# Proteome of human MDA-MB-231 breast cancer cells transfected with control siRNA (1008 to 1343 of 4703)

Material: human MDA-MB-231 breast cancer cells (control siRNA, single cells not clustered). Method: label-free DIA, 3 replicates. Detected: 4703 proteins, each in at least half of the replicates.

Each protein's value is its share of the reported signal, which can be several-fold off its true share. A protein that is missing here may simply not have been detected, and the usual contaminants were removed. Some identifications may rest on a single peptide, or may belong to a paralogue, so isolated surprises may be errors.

1008. EXOSC10 Exosome complex component 10  0.015%
1009. GNG12 Guanine nucleotide-binding protein G(I)/G(S)/G(O) subunit gamma-12  0.015%
1010. TRA2A Transformer-2 protein homolog alpha  0.015%
1011. SRPRA Signal recognition particle receptor subunit alpha  0.015%
1012. PES1 Pescadillo homolog  0.015%
1013. TCOF1 Treacle protein  0.015%
1014. DHX30 ATP-dependent RNA helicase DHX30  0.015%
1015. CD9 CD9 antigen  0.015%
1016. HK2 Hexokinase-2  0.015%
1017. SRM Spermidine synthase  0.015%
1018. CYB5R1 NADH-cytochrome b5 reductase 1  0.015%
1019. LARP1 La-related protein 1  0.015%
1020. SRP54 Signal recognition particle subunit SRP54  0.015%
1021. MRPL4 Large ribosomal subunit protein uL4m  0.015%
1022. PPA1 Inorganic pyrophosphatase  0.014%
1023. HMGB2 High mobility group protein B2  0.014%
1024. NDUFA5 NADH dehydrogenase [ubiquinone] 1 alpha subcomplex subunit 5  0.014%
1025. NOC3L Nucleolar complex protein 3 homolog  0.014%
1026. NUP93 Nuclear pore complex protein Nup93  0.014%
1027. RTCB RNA-splicing ligase RtcB homolog  0.014%
1028. PRPF6 Pre-mRNA-processing factor 6  0.014%
1029. TIMM44 Mitochondrial import inner membrane translocase subunit TIM44  0.014%
1030. VAMP8 Vesicle-associated membrane protein 8  0.014%
1031. OXSR1 Serine/threonine-protein kinase OSR1  0.014%
1032. GBA1 Lysosomal acid glucosylceramidase  0.014%
1033. MCM6 DNA replication licensing factor MCM6  0.014%
1034. DDX23 Probable ATP-dependent RNA helicase DDX23  0.014%
1035. MAN2A1 Alpha-mannosidase 2  0.014%
1036. ARPC5L Actin-related protein 2/3 complex subunit 5-like protein  0.014%
1037. EIF3G Eukaryotic translation initiation factor 3 subunit G  0.014%
1038. PLIN3 Perilipin-3  0.014%
1039. RPL36A Large ribosomal subunit protein eL42  0.014%
1040. MRTO4 mRNA turnover protein 4 homolog  0.014%
1041. BRIX1 Ribosome biogenesis protein BRX1 homolog  0.014%
1042. PFKL ATP-dependent 6-phosphofructokinase, liver type  0.014%
1043. SRP68 Signal recognition particle subunit SRP68  0.014%
1044. TM9SF3 Transmembrane 9 superfamily member 3  0.014%
1045. ABHD10 Palmitoyl-protein thioesterase ABHD10, mitochondrial  0.014%
1046. IMP3 U3 small nucleolar ribonucleoprotein protein IMP3  0.014%
1047. AARS1 Alanine--tRNA ligase, cytoplasmic  0.014%
1048. RPL3L Ribosomal protein uL3-like  0.014%
1049. CELF1 CUGBP Elav-like family member 1  0.014%
1050. MRPL9 Large ribosomal subunit protein bL9m  0.014%
1051. AIFM1 Apoptosis-inducing factor 1, mitochondrial  0.014%
1052. TRAM1 Translocating chain-associated membrane protein 1  0.014%
1053. MRPS16 Small ribosomal subunit protein bS16m  0.014%
1054. PSME3 Proteasome activator complex subunit 3  0.014%
1055. DR1 Protein Dr1  0.014%
1056. DAZAP1 DAZ-associated protein 1  0.014%
1057. RPL7L1 Ribosomal protein uL30-like  0.014%
1058. APRT Adenine phosphoribosyltransferase  0.014%
1059. MRPL17 Large ribosomal subunit protein bL17m  0.014%
1060. ALCAM CD166 antigen  0.014%
1061. LAMC2 Laminin subunit gamma-2  0.014%
1062. PCYOX1 Prenylcysteine oxidase 1  0.014%
1063. TMEM167A Protein kish-A  0.014%
1064. COPZ1 Coatomer subunit zeta-1  0.014%
1065. PPP3CA Protein phosphatase 3 catalytic subunit alpha  0.014%
1066. SLC25A23 Mitochondrial adenyl nucleotide antiporter SLC25A23  0.014%
1067. BAZ1B Tyrosine-protein kinase BAZ1B  0.014%
1068. PNP Purine nucleoside phosphorylase  0.014%
1069. ACOT9 Acyl-coenzyme A thioesterase 9, mitochondrial  0.014%
1070. HDLBP Vigilin  0.014%
1071. VPS35 Vacuolar protein sorting-associated protein 35  0.014%
1072. PYCR2 Pyrroline-5-carboxylate reductase 2  0.014%
1073. DNAJB11 DnaJ homolog subfamily B member 11  0.014%
1074. BLMH Bleomycin hydrolase  0.014%
1075. RPA1 Replication protein A 70 kDa DNA-binding subunit  0.014%
1076. MAPK14 Mitogen-activated protein kinase 14  0.014%
1077. RAB13 Ras-related protein Rab-13  0.014%
1078. CDC37 Hsp90 co-chaperone Cdc37  0.014%
1079. PSMA2 Proteasome subunit alpha type-2  0.014%
1080. HMGN1 Non-histone chromosomal protein HMG-14  0.014%
1081. RRAS2 Ras-related protein R-Ras2  0.013%
1082. MRPL11 Large ribosomal subunit protein uL11m  0.013%
1083. ACSL3 Fatty acid CoA ligase Acsl3  0.013%
1084. CLTCL1 Clathrin heavy chain 2  0.013%
1085. FAM120A Constitutive coactivator of PPAR-gamma-like protein 1  0.013%
1086. RAB21 Ras-related protein Rab-21  0.013%
1087. CMC1 COX assembly mitochondrial protein homolog  0.013%
1088. MRPL21 Large ribosomal subunit protein bL21m  0.013%
1089. ATP5IF1 ATPase inhibitor, mitochondrial  0.013%
1090. P4HA2 Prolyl 4-hydroxylase subunit alpha-2  0.013%
1091. UQCRB Cytochrome b-c1 complex subunit 7  0.013%
1092. CPSF6 Cleavage and polyadenylation specificity factor subunit 6  0.013%
1093. ANXA11 Annexin A11  0.013%
1094. PTMA Prothymosin alpha  0.013%
1095. PDCD6IP Programmed cell death 6-interacting protein  0.013%
1096. PRPF40A Pre-mRNA-processing factor 40 homolog A  0.013%
1097. THBS1 Thrombospondin-1  0.013%
1098. TUBG1 Tubulin gamma-1 chain  0.013%
1099. SBDS Ribosome maturation protein SBDS  0.013%
1100. BANF1 Barrier-to-autointegration factor  0.013%
1101. GPX8 Probable glutathione peroxidase 8  0.013%
1102. IGF2R Cation-independent mannose-6-phosphate receptor  0.013%
1103. TMEM30A Cell cycle control protein 50A  0.013%
1104. MCM2 DNA replication licensing factor MCM2  0.013%
1105. CSTF2T Cleavage stimulation factor subunit 2 tau variant  0.013%
1106. YIPF3 Protein YIPF3  0.013%
1107. DRAP1 Dr1-associated corepressor  0.013%
1108. B2M Beta-2-microglobulin  0.013%
1109. CDC5L Cell division cycle 5-like protein  0.013%
1110. RETREG3 Reticulophagy regulator 3  0.013%
1111. UGP2 UTP--glucose-1-phosphate uridylyltransferase  0.013%
1112. RRAS Ras-related protein R-Ras  0.013%
1113. NDUFAF2 NADH dehydrogenase [ubiquinone] 1 alpha subcomplex assembly factor 2  0.013%
1114. GLRX3 Glutaredoxin-3  0.013%
1115. EHD2 EH domain-containing protein 2  0.013%
1116. STIM1 Stromal interaction molecule 1  0.013%
1117. PHF5A PHD finger-like domain-containing protein 5A  0.013%
1118. SEC16A Protein transport protein Sec16A  0.013%
1119. LAMTOR1 Ragulator complex protein LAMTOR1  0.013%
1120. TMED7 Transmembrane emp24 domain-containing protein 7  0.013%
1121. MAVS Mitochondrial antiviral-signaling protein  0.013%
1122. NPTN Neuroplastin  0.013%
1123. CLTB Clathrin light chain B  0.013%
1124. SF3B6 Splicing factor 3B subunit 6  0.013%
1125. RPL10L Ribosomal protein uL16-like  0.013%
1126. LGALS3 Galectin-3  0.013%
1127. ARPC3 Actin-related protein 2/3 complex subunit 3  0.013%
1128. TMX2 Thioredoxin-related transmembrane protein 2  0.013%
1129. NSA2 Ribosome biogenesis protein NSA2 homolog  0.013%
1130. EMG1 Ribosomal RNA small subunit methyltransferase NEP1  0.013%
1131. ANP32E Acidic leucine-rich nuclear phosphoprotein 32 family member E  0.013%
1132. RCC2 Protein RCC2  0.013%
1133. ALDH6A1 Methylmalonate-semialdehyde/malonate-semialdehyde dehydrogenase [acylating], mitochondrial  0.013%
1134. CPNE3 Copine-3  0.013%
1135. YARS1 Tyrosine--tRNA ligase, cytoplasmic  0.013%
1136. ALDH9A1 4-trimethylaminobutyraldehyde dehydrogenase  0.013%
1137. DDX1 ATP-dependent RNA helicase DDX1  0.013%
1138. NDUFV1 NADH dehydrogenase [ubiquinone] flavoprotein 1, mitochondrial  0.013%
1139. EPRS1 Bifunctional glutamate/proline--tRNA ligase  0.013%
1140. NDUFB4 NADH dehydrogenase [ubiquinone] 1 beta subcomplex subunit 4  0.013%
1141. SOAT1 Sterol O-acyltransferase 1  0.013%
1142. ZMPSTE24 CAAX prenyl protease 1 homolog  0.013%
1143. SUPT6H Transcription elongation factor SPT6  0.013%
1144. MRPS34 Small ribosomal subunit protein mS34  0.013%
1145. PICALM Phosphatidylinositol-binding clathrin assembly protein  0.013%
1146. DHX29 ATP-dependent RNA helicase DHX29  0.013%
1147. GOT1 Aspartate aminotransferase, cytoplasmic  0.013%
1148. HEATR1 HEAT repeat-containing protein 1  0.013%
1149. IFIT1 Antiviral innate immune response effector IFIT1  0.012%
1150. PAFAH1B3 Platelet-activating factor acetylhydrolase IB subunit alpha1  0.012%
1151. DSG2 Desmoglein-2  0.012%
1152. INF2 Inverted formin-2  0.012%
1153. GPS1 COP9 signalosome complex subunit 1  0.012%
1154. TRIM25 E3 ubiquitin/ISG15 ligase TRIM25  0.012%
1155. NAGK N-acetyl-D-glucosamine kinase  0.012%
1156. GLB1 Beta-galactosidase  0.012%
1157. WARS1 Tryptophan--tRNA ligase, cytoplasmic  0.012%
1158. TWF1 Twinfilin-1  0.012%
1159. SLC25A1 Tricarboxylate transport protein, mitochondrial  0.012%
1160. C11orf98 Uncharacterized protein C11orf98  0.012%
1161. SCARB2 Lysosome membrane protein 2  0.012%
1162. RAB34 Ras-related protein Rab-34  0.012%
1163. CCAR1 Cell division cycle and apoptosis regulator protein 1  0.012%
1164. SEPTIN7 Septin-7  0.012%
1165. USO1 General vesicular transport factor p115  0.012%
1166. GCN1 Stalled ribosome sensor GCN1  0.012%
1167. SUCLG1 Succinate--CoA ligase [ADP/GDP-forming] subunit alpha, mitochondrial  0.012%
1168. LSM3 U6 snRNA-associated Sm-like protein LSm3  0.012%
1169. SPTBN4 Spectrin beta chain, non-erythrocytic 4  0.012%
1170. CACYBP Calcyclin-binding protein  0.012%
1171. MARCKSL1 MARCKS-related protein  0.012%
1172. CORO1B Coronin-1B  0.012%
1173. MRPL39 Large ribosomal subunit protein mL39  0.012%
1174. CNBP CCHC-type zinc finger nucleic acid binding protein  0.012%
1175. KARS1 Lysine--tRNA ligase  0.012%
1176. TMA7 Translation machinery-associated protein 7  0.012%
1177. SRSF5 Serine/arginine-rich splicing factor 5  0.012%
1178. TIMM50 Mitochondrial import inner membrane translocase subunit TIM50  0.012%
1179. COPG1 Coatomer subunit gamma-1  0.012%
1180. TMEM123 Porimin  0.012%
1181. ANP32A Acidic leucine-rich nuclear phosphoprotein 32 family member A  0.012%
1182. PTGES2 Prostaglandin E synthase 2  0.012%
1183. KIF5B Kinesin-1 heavy chain  0.012%
1184. SMC1A Structural maintenance of chromosomes protein 1A  0.012%
1185. NMES1 Normal mucosa of esophagus-specific gene 1 protein  0.012%
1186. CSDE1 Cold shock domain-containing protein E1  0.012%
1187. TOLLIP Toll-interacting protein  0.012%
1188. CSTF2 Cleavage stimulation factor subunit 2  0.012%
1189. NHP2 H/ACA ribonucleoprotein complex subunit 2  0.012%
1190. RPS29 Small ribosomal subunit protein uS14  0.012%
1191. CHD4 Chromodomain-helicase-DNA-binding protein 4  0.012%
1192. ELOVL5 Very long chain fatty acid elongase 5  0.012%
1193. DAP3 Small ribosomal subunit protein mS29  0.012%
1194. PFDN2 Prefoldin subunit 2  0.012%
1195. SARS1 Serine--tRNA ligase, cytoplasmic  0.012%
1196. ZNF207 BUB3-interacting and GLEBS motif-containing protein ZNF207  0.012%
1197. USP14 Ubiquitin carboxyl-terminal hydrolase 14  0.012%
1198. PUM3 Pumilio homolog 3  0.012%
1199. KRR1 KRR1 small subunit processome component homolog  0.012%
1200. ABCF2 ATP-binding cassette sub-family F member 2  0.012%
1201. PRAF2 PRA1 family protein 2  0.012%
1202. RNF149 E3 ubiquitin-protein ligase RNF149  0.012%
1203. NECTIN2 Nectin-2  0.012%
1204. FKBP1A Peptidyl-prolyl cis-trans isomerase FKBP1A  0.012%
1205. LSM8 U6 snRNA-associated Sm-like protein LSm8  0.012%
1206. U2SURP U2 snRNP-associated SURP motif-containing protein  0.012%
1207. SP100 Nuclear autoantigen Sp-100  0.012%
1208. NDUFA11 NADH dehydrogenase [ubiquinone] 1 alpha subcomplex subunit 11  0.012%
1209. GSN Gelsolin  0.012%
1210. TMSB4X Thymosin beta-4  0.012%
1211. ALG8 Dolichyl pyrophosphate Glc1Man9GlcNAc2 alpha-1,3-glucosyltransferase  0.012%
1212. FAM3C Protein FAM3C  0.012%
1213. YWHAH 14-3-3 protein eta  0.012%
1214. TRMT10C tRNA methyltransferase 10 homolog C  0.012%
1215. NAA10 N-alpha-acetyltransferase 10  0.012%
1216. HARS1 Histidine--tRNA ligase, cytoplasmic  0.012%
1217. FAM136A Protein FAM136A  0.012%
1218. IMUP Immortalization up-regulated protein  0.012%
1219. XPO1 Exportin-1  0.012%
1220. RETSAT All-trans-retinol 13,14-reductase  0.012%
1221. CBX5 Chromobox protein homolog 5  0.012%
1222. AGPAT1 1-acyl-sn-glycerol-3-phosphate acyltransferase alpha  0.012%
1223. SON Protein SON  0.012%
1224. DDX47 Probable ATP-dependent RNA helicase DDX47  0.012%
1225. ACSL1 Long-chain-fatty-acid--CoA ligase 1  0.012%
1226. AIMP2 Aminoacyl tRNA synthase complex-interacting multifunctional protein 2  0.012%
1227. GNS N-acetylglucosamine-6-sulfatase  0.012%
1228. CPNE1 Copine-1  0.012%
1229. MAGT1 Dolichyl-diphosphooligosaccharide--protein glycosyltransferase subunit MAGT1  0.012%
1230. PFDN6 Prefoldin subunit 6  0.012%
1231. RSL24D1 Probable ribosome biogenesis protein RLP24  0.012%
1232. CYB5B Cytochrome b5 type B  0.011%
1233. CTBP2 C-terminal-binding protein 2  0.011%
1234. GLS Glutaminase kidney isoform, mitochondrial  0.011%
1235. CNDP2 Cytosolic non-specific dipeptidase  0.011%
1236. CKAP5 Cytoskeleton-associated protein 5  0.011%
1237. RBM12 RNA-binding protein 12  0.011%
1238. NPEPPS Puromycin-sensitive aminopeptidase  0.011%
1239. YARS2 Tyrosine--tRNA ligase, mitochondrial  0.011%
1240. SNRNP40 U5 small nuclear ribonucleoprotein 40 kDa protein  0.011%
1241. PPIH Peptidyl-prolyl cis-trans isomerase H  0.011%
1242. POFUT1 GDP-fucose protein O-fucosyltransferase 1  0.011%
1243. ECE1 Endothelin-converting enzyme 1  0.011%
1244. CD59 CD59 glycoprotein  0.011%
1245. TFAM Transcription factor A, mitochondrial  0.011%
1246. LSG1 Large subunit GTPase 1 homolog  0.011%
1247. NCBP1 Nuclear cap-binding protein subunit 1  0.011%
1248. LRP10 Low-density lipoprotein receptor-related protein 10  0.011%
1249. PAXBP1 PAX3- and PAX7-binding protein 1  0.011%
1250. DDX46 Probable ATP-dependent RNA helicase DDX46  0.011%
1251. ARHGDIB Rho GDP-dissociation inhibitor 2  0.011%
1252. ERAP1 Endoplasmic reticulum aminopeptidase 1  0.011%
1253. RPA3 Replication protein A 14 kDa subunit  0.011%
1254. MRPS28 Small ribosomal subunit protein bS1m  0.011%
1255. DDX54 ATP-dependent RNA helicase DDX54  0.011%
1256. NUDC Nuclear migration protein nudC  0.011%
1257. SPANXD Sperm protein associated with the nucleus on the X chromosome D  0.011%
1258. RBM4 RNA-binding protein 4  0.011%
1259. HSP90AB4P Putative heat shock protein HSP 90-beta 4  0.011%
1260. PREP Prolyl endopeptidase  0.011%
1261. TOP2B DNA topoisomerase 2-beta  0.011%
1262. TXNDC17 Thioredoxin domain-containing protein 17  0.011%
1263. ELOB Elongin-B  0.011%
1264. MYO1B Unconventional myosin-Ib  0.011%
1265. PLOD1 Procollagen-lysine,2-oxoglutarate 5-dioxygenase 1  0.011%
1266. EIF4E Eukaryotic translation initiation factor 4E  0.011%
1267. MRPL34 Large ribosomal subunit protein bL34m  0.011%
1268. SUGT1 Protein SGT1 homolog  0.011%
1269. MRPL24 Large ribosomal subunit protein uL24m  0.011%
1270. PRRC2C Protein PRRC2C  0.011%
1271. CTBP1 C-terminal-binding protein 1  0.011%
1272. CDS2 Phosphatidate cytidylyltransferase 2  0.011%
1273. SELENOI Ethanolaminephosphotransferase 1  0.011%
1274. NMT1 Glycylpeptide N-tetradecanoyltransferase 1  0.011%
1275. NUP205 Nuclear pore complex protein Nup205  0.011%
1276. ANXA3 Annexin A3  0.011%
1277. RER1 Protein RER1  0.011%
1278. SH3BGRL3 SH3 domain-binding glutamic acid-rich-like protein 3  0.011%
1279. ATP5MC1 ATP synthase F(0) complex subunit C1, mitochondrial  0.011%
1280. AIFM2 Ferroptosis suppressor protein 1  0.011%
1281. SDC4 Syndecan-4  0.011%
1282. HLA-B HLA class I histocompatibility antigen, B alpha chain  0.011%
1283. FLOT2 Flotillin-2  0.011%
1284. EXOSC4 Exosome complex component RRP41  0.011%
1285. NUCKS1 Nuclear ubiquitous casein and cyclin-dependent kinase substrate 1  0.011%
1286. NEU1 Sialidase-1  0.011%
1287. LUC7L2 Putative RNA-binding protein Luc7-like 2  0.011%
1288. GARS1 Glycine--tRNA ligase  0.011%
1289. ZFR Zinc finger RNA-binding protein  0.011%
1290. CPSF7 Cleavage and polyadenylation specificity factor subunit 7  0.011%
1291. PNPT1 Polyribonucleotide nucleotidyltransferase 1, mitochondrial  0.011%
1292. MAP4K4 Mitogen-activated protein kinase kinase kinase kinase 4  0.011%
1293. NUP160 Nuclear pore complex protein Nup160  0.011%
1294. DNMT1 DNA (cytosine-5)-methyltransferase 1  0.011%
1295. LNPEP Leucyl-cystinyl aminopeptidase  0.011%
1296. TCERG1 Transcription elongation regulator 1  0.011%
1297. SCCPDH Saccharopine dehydrogenase-like oxidoreductase  0.011%
1298. STX12 Syntaxin-12  0.011%
1299. UFM1 Ubiquitin-fold modifier 1  0.011%
1300. MIA3 Transport and Golgi organization protein 1 homolog  0.011%
1301. GFM1 Elongation factor G, mitochondrial  0.011%
1302. NOL7 U3 small nucleolar RNA-associated protein NOL7  0.011%
1303. ADSS2 Adenylosuccinate synthetase isozyme 2  0.011%
1304. PRXL2A Peroxiredoxin-like 2A  0.011%
1305. NSUN2 RNA cytosine C(5)-methyltransferase NSUN2  0.011%
1306. WDR11 WD repeat-containing protein 11  0.011%
1307. IDH2 Isocitrate dehydrogenase [NADP], mitochondrial  0.011%
1308. ATP5MK ATP synthase F(0) complex subunit k, mitochondrial  0.011%
1309. IPO4 Importin-4  0.011%
1310. CARS1 Cysteine--tRNA ligase, cytoplasmic  0.011%
1311. UGGT1 UDP-glucose:glycoprotein glucosyltransferase 1  0.011%
1312. ARHGAP1 Rho GTPase-activating protein 1  0.011%
1313. HDAC2 Histone deacetylase 2  0.011%
1314. RPRD1B Regulation of nuclear pre-mRNA domain-containing protein 1B  0.011%
1315. TFG Protein TFG  0.011%
1316. KYNU Kynureninase  0.011%
1317. MTHFD1L Monofunctional C1-tetrahydrofolate synthase, mitochondrial  0.011%
1318. SIGMAR1 Sigma non-opioid intracellular receptor 1  0.011%
1319. MAPK1 Mitogen-activated protein kinase 1  0.011%
1320. DNTTIP2 Deoxynucleotidyltransferase terminal-interacting protein 2  0.011%
1321. CNN3 Calponin-3  0.011%
1322. NDUFB11 NADH dehydrogenase [ubiquinone] 1 beta subcomplex subunit 11, mitochondrial  0.011%
1323. EEF1E1 Eukaryotic translation elongation factor 1 epsilon-1  0.011%
1324. PSMD12 26S proteasome non-ATPase regulatory subunit 12  0.011%
1325. ALG2 Alpha-1,3/1,6-mannosyltransferase ALG2  0.011%
1326. HSPA4L Heat shock 70 kDa protein 4L  0.011%
1327. EIF3M Eukaryotic translation initiation factor 3 subunit M  0.011%
1328. ECI1 Enoyl-CoA delta isomerase 1, mitochondrial  0.011%
1329. KPNA6 Importin subunit alpha-7  0.011%
1330. PSAP Prosaposin  0.011%
1331. MSH2 DNA mismatch repair protein Msh2  0.011%
1332. CNIH4 Protein cornichon homolog 4  0.011%
1333. AFG3L2 Mitochondrial inner membrane m-AAA protease component AFG3L2  0.011%
1334. EI24 Etoposide-induced protein 2.4 homolog  0.01%
1335. ATIC Bifunctional purine biosynthesis protein ATIC  0.01%
1336. PKLR Pyruvate kinase PKLR  0.01%, seen in 2 of 3
1337. RDX Radixin  0.01%
1338. PGM1 Phosphoglucomutase-1  0.01%
1339. ZC3H11A Zinc finger CCCH domain-containing protein 11A  0.01%
1340. CALB2 Calretinin  0.01%
1341. RAB3A Ras-related protein Rab-3A  0.01%
1342. IFIT3 Interferon-induced protein with tetratricopeptide repeats 3  0.01%
1343. DDT D-dopachrome decarboxylase  0.01%